Title: mRpL43 (Mitochondrial ribosomal protein L43), Drosophila melanogaster

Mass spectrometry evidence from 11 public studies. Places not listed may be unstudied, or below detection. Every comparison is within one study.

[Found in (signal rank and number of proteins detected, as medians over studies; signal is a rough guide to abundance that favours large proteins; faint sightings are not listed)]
- flight muscle — #640 of 2200 (1 study)
- testis — #2400 of 5700 (1 study)
- whole body — #2300 of 4900 (2 studies, 1500 to 3100)
- head — #3300 of 5300 (3 studies, 1200 to 4200)
- prepupa — #4200 of 6900 (1 study)

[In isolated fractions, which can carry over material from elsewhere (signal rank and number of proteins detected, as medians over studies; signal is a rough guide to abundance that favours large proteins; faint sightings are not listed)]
- L2-4 cells, final pellet — #720 of 3300 (1 study)
- L2-4 cells, membranes — #1200 of 3900 (1 study)

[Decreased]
- POLγ exonuclease-deficient mtDNA mutator vs tamas wild-type control, in whole third instar Drosophila melanogaster larvae: 1.6× (n=4)

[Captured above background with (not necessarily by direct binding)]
- formaldehyde crosslinked vs non-crosslinked, in oligo-dT polyA+ RNA pull-downs from Drosophila S2 cells: 5.9× (n=3)

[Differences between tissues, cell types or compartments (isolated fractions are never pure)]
- jump muscle vs flight muscle, in Drosophila melanogaster: 1.9× lower (n=2)